# alpha-glucosidase (APZ42_021387), Daphnia magna

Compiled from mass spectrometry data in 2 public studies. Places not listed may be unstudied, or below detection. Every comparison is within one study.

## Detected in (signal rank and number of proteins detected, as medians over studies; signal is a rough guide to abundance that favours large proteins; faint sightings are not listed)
• gut	no. 280 of 5000 (1 study)
• whole body	no. 770 of 4400 (1 study)
• whole organism	no. 610 of 2300 (1 study)